**CYP4F11 – Cytochrome P450 4F11 in Homo sapiens**

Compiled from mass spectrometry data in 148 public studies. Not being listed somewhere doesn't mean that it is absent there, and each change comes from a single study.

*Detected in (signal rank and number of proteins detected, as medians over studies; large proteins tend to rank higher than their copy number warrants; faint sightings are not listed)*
- VM-Cub-1 cells — rank 300 of 2400 (1 study)
- A-498 cells — rank 760 of 7400 (1 study)
- liver spheroids — rank 610 of 3700 (2 studies, 490 to 730)
- NUGC-4 cells — rank 500 of 2300 (1 study)
- Capan-2 cells — rank 960 of 4900 (1 study)
- HCCLM3 cells — rank 1100 of 5800 (1 study)
- HepaRG cells — rank 660 of 2200 (3 studies, 540 to 670)
- hepatocytes — rank 850 of 3500 (7 studies, 370 to 1300)
- intestinal epithelial cell monolayers — rank 1100 of 5500 (1 study)
- liver — rank 1000 of 4800 (18 studies, middle half 720 to 1400)
- urothelial tumoroids — rank 980 of 3800 (1 study)
- urothelial tumor cells — rank 1000 of 3700 (1 study)
- A549 cells (Homo sapiens with Influenza A virus) — rank 1400 of 6600 (2 studies, 1100 to 1700)
- hepatocyte spheroids — rank 1200 of 3200 (3 studies, 760 to 1400)
- NCI-H2030 cells — rank 1600 of 5600 (2 studies, 1600 to 1700)
- A549 cells (Homo sapiens with Human adenovirus C serotype 5) — rank 1600 of 5600 (1 study)
- liver microtissues — rank 800 of 1300 (1 study)
- H1944 cells — rank 1200 of 2700 (1 study)
- A549-ACE2 cells (Homo sapiens with Severe acute respiratory syndrome-related coronavirus) — rank 1700 of 5700 (1 study)
- Huh1 cells — rank 1900 of 5900 (2 studies, 1200 to 2500)
- A549 cells (Homo sapiens with Simian adenovirus Y25 with Severe acute respiratory syndrome coronavirus 2) — rank 2000 of 6400 (1 study)
- H460 cells — rank 1400 of 3000 (1 study)
- MKN45 cells — rank 1300 of 2400 (1 study)
- prostate tumor orthograft (Homo sapiens with Mus musculus) — rank 1400 of 3100 (1 study)
- keratinocytes — rank 1600 of 3700 (2 studies, 1300 to 1800)
- BT-20 cells — rank 2100 of 6000 (2 studies, 1800 to 2400)
- primary hepatocytes — rank 1900 of 4900 (3 studies, 450 to 2800)
- HFE145 cells — rank 1400 of 2400 (1 study)
- bile duct — rank 2000 of 4600 (1 study)
- pancreas — rank 2300 of 6200 (1 study)
- enteroids — rank 2400 of 6300 (1 study)
- N/TERT-1 keratinocytes — rank 2600 of 6900 (1 study)
- A549 cells — rank 2500 of 6500 (17 studies, middle half 1900 to 3300)
- A549-ACE2 cells — rank 2500 of 6000 (2 studies, 1700 to 3200)
- A549-ACE2 cells (Homo sapiens with Severe acute respiratory syndrome coronavirus 2) — rank 2500 of 6000 (2 studies, 1700 to 3300)
- glioblastoma cells — rank 1900 of 3200 (1 study)
- HCC1937 cells — rank 2200 of 4100 (1 study)
- white matter — rank 2100 of 3600 (1 study)
- urothelial cells — rank 3200 of 7500 (1 study)
- HPAC cells — rank 2900 of 6100 (1 study)
- colorectal tumor — rank 3400 of 8000 (2 studies, 260 to 6400)
- urothelial cells (Homo sapiens with BK polyomavirus) — rank 3300 of 7500 (1 study)
- liver metastasis — rank 3200 of 7000 (1 study)
- colorectal cancer organoid cells — rank 2700 of 4700 (2 studies, 1100 to 4200)
- MDA-MB-415 cells — rank 2500 of 4000 (1 study)
- HepG2 cells — rank 3600 of 7800 (11 studies, middle half 2800 to 4500)
- A431 cells — rank 3600 of 8000 (2 studies, 3200 to 4100)
- jejunal enterocytes — rank 3200 of 6200 (1 study)
- H4 cells — rank 3000 of 5100 (1 study)
- OKF6/TERT1 cells — rank 2800 of 4100 (1 study)
- jejunal mucosa — rank 3600 of 6400 (1 study)
- HepAD38 cells — rank 3000 of 4400 (1 study)
- A549-hACE2 cells (Homo sapiens with Severe acute respiratory syndrome coronavirus 2) — rank 3900 of 6700 (1 study)
- A549-hACE2 cells — rank 3900 of 6700 (1 study)
- iPSC-derived cardiomyocytes — rank 3700 of 6000 (1 study)
- hippocampus — rank 3500 of 5300 (1 study)
- esophagus — rank 3800 of 6000 (1 study)
- kidney — rank 3900 of 6400 (1 study)
- metastatic pancreatic ductal adenocarcinoma tumor — rank 4100 of 7000 (1 study)
- U2OS cells — rank 4500 of 8300 (2 studies, 4300 to 4800)
- HCT116 cells — rank 4100 of 6800 (8 studies, middle half 3800 to 4500)
- head and neck squamous cell carcinoma tumor — rank 4800 of 9200 (1 study)
- MCF7 cells — rank 4600 of 8200 (4 studies, 3900 to 6000)
- LNCaP cells — rank 4800 of 8800 (1 study)
- hepatic stellate cells — rank 4100 of 6400 (1 study)
- GAMG cells — rank 4500 of 7400 (1 study)
- proximal tubular epithelial cells — rank 4200 of 6400 (1 study)
- HaCaT cells — rank 5100 of 9000 (2 studies, 4800 to 5400)
- cultured cancer cells — rank 5000 of 8300 (1 study)
- OV81.2 cells — rank 4700 of 7200 (1 study)
- HT-29 cells — rank 4900 of 7500 (1 study)
- MDA-MB-231 cells — rank 5800 of 9400 (1 study)
- MCF10A cells — rank 5600 of 8400 (2 studies, 4900 to 6300)
- SW1463 cells — rank 5800 of 8600 (1 study)
- lung — rank 6200 of 9800 (2 studies, 6100 to 6300)
- LS180 cells — rank 7300 of 11000 (1 study)

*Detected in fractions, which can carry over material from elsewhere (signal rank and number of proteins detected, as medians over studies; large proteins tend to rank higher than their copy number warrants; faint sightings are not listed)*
- liver, microsomes — rank 320 of 3800 (1 study)
- A549 cells, late endosomes (Homo sapiens with Influenza A virus) — rank 950 of 7200 (1 study)
- A549 cells, early endosomes (Homo sapiens with Influenza A virus) — rank 970 of 7400 (1 study)
- SHEP21N cells, membranes — rank 710 of 3200 (1 study)
- liver, low-speed pellet — rank 900 of 3600 (1 study)
- HCT116 cells, nucleus — rank 1300 of 4700 (1 study)
- angular gyrus, sarkosyl-insoluble fraction — rank 1900 of 7500 (1 study)

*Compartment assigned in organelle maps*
- endoplasmic reticulum — A549 cells

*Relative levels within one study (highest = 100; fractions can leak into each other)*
- esophagus cancer cell lines 100, upper aerodigestive tract cancer cell lines 55, ovary cancer cell lines 55, prostate cancer cell lines 39, down to bone cancer cell lines 10
- HCC1937 cells 100, MCF7 cells 74, LCC2 cells 64, HCC70 cells 54, down to BT-549 cells 18
- BT-20 cells 100, HCC38 cells 50, MCF7 cells 45, CAL-51 cells 27, down to T47D cells 17
- HCC1937 cells 100, MDA-MB-468 cells 51, MDA-MB-231 cells 37, SUM185PE cells 29, down to HCC1599 cells 17
- hepatocytes 100, Kupffer cells 3, hepatic stellate cells 1
- HuH-1 cells 100, HepG2 cells 20, HuH-6 cells 11, Huh7 cells 4, down to PH5CH hepatocytes 1
- NCI-H2030 cells 100, A431 cells 45, MCF7 cells 16
- HPAC cells 100, Panc 10.05 cells 44, MIA PaCa-2 cells 2, SW1990 cells 2
- HuH-1 cells 100, HepG2 cells 19, Huh-6 cells 11, Huh7 cells 4, down to PH5CH cells 1

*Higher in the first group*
- brain tissue from human donors | c9+FTLD-TDP vs healthy control | 3.3-fold (n=10)
- human colon cancer epithelial cells in culture | PCM554 vs control | 3.3-fold (n=3)
- cultured human cells | covalent PIN1 inhibitor CL41 vs DMSO | 4.4-fold (n=2)
- cultured human cells | covalent PIN1 inhibitor CL71 vs DMSO | 5-fold (n=2)
- cultured human cells | covalent PIN1 inhibitor CL74 vs DMSO | 4.4-fold (n=2)
- frontal cortex tissue homogenates from human donors | cerebral amyloid angiopathy vs non-demented controls (Braak 0-3) | 2.4-fold (n=5)
- human HCT116 cells with auxin-inducible degron-tagged UPF1 | auxin-induced UPF1 depletion (18 h) vs DMSO | 1.7-fold (n=5)
- human HCT116 cells with auxin-inducible degron-tagged UPF1 | auxin-induced UPF1 depletion (24 h) vs DMSO | 2-fold (n=4)
- human HT29 colorectal cancer cells | PHD2 and GSTP1 double knockout vs control | 2.2-fold (n=3)
- human Huh7 cells | 10 µM DUBTAC A1 (48 h) vs DMSO | 1.6-fold (n=3)
- human jejunal enteroids derived from adult stem cells | apical-out suspension culture vs Matrigel culture, both in differentiation medium for 6 days | 3.3-fold (n=4)
- fresh-frozen tumour tissue from patients with liver or bile duct cancers | hepatocellular carcinoma vs intrahepatic cholangiocarcinoma on normal liver | 22-fold (n=6)
- human LNCaP cells | compound T (48 h) vs DMSO | 1.9-fold (n=3)
- human pancreatic ductal adenocarcinoma cells | sotorasib (5 days) vs DMSO | 1.7-fold (n=3)
- human pancreatic ductal adenocarcinoma cells | JWJ-01-306 (5 days) vs DMSO | 2.4-fold (n=3)
- human pancreatic ductal adenocarcinoma cells | sotorasib plus JWJ-01-306 vs sotorasib alone (5 days) | 2.1-fold (n=3)
- in vitro differentiated human SGBS adipocytes | 10 µM TBBPA vs DMSO (8 days) | 9.4-fold (n=4)
- in vitro differentiated human SGBS adipocytes | 10 µM TCBPA vs DMSO (8 days) | 5.9-fold (n=4)
- human SW1222 colorectal cancer cells | hypoxia vs normoxia, both at pH 7.4 | 2.1-fold (n=3)
- human SW1222 colorectal cancer cells | hypoxia vs normoxia, both at pH 6.4 | 3.7-fold (n=3)
- human SW1222 colorectal cancer cells | acidic pH 6.4 vs pH 7.4, both in hypoxia | 3.6-fold (n=3)
- laser-microdissected grey matter of temporal cortex from human post-mortem brain | semantic dementia vs non-demented controls | 1.7-fold (n=22)
- human U2OS cells | EL133 vs DMSO | 1.6-fold (n=4)
- human U2OS cells | Bardoxolone vs DMSO | 2.3-fold (n=4)

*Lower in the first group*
- cultured human cells (FamC set) | Torin vs DMSO | 1.6-fold (n=4)
- human HCT116 cells | indisulam (24 h) vs DMSO | 1.8-fold (n=6)
- ileal biopsies from patients with Crohn's disease | ulcer edge vs paired non-involved tissue | 2.2-fold (n=8)
- liver tissue from patients with hepatocellular carcinoma | hepatocellular carcinoma tumor vs adjacent non-tumor tissue | 2.5-fold (n=124)
- RIPA-soluble protein fraction of human liver tissue | severe alcohol-related hepatitis vs healthy liver | 2-fold (n=11)
- human MCF7 breast cancer cells | long-term estrogen-deprived (LTED) vs parental, both serum-starved and unstimulated | 5.5-fold (n=3)
- human MCF7 breast cancer cells | tamoxifen-resistant (TAMR) cells with 4-hydroxytamoxifen vs parental cells in normal medium | quantified only in parental (n=3)
- in vitro differentiated human SGBS adipocytes | 10 µM TCBPS vs DMSO (8 days) | 2-fold (n=4)

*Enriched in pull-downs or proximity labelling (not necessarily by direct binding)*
- anti-HA pull-downs of ER-enriched post-mitochondrial fractions from human A549 cells | calnexin-HA pull-down vs untagged-cell pull-down, mock-infected | 12-fold (n=6)

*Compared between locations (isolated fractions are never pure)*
- Homo sapiens | cultured fibroblasts vs cultured keratinocytes | quantified only in keratinocytes (n=5)
- Homo sapiens | hepatic stellate cells vs hepatocytes | 270-fold lower (n=3)
- Homo sapiens | liver sinusoidal endothelial cells vs hepatocytes | quantified only in Hepatocytes (n=3)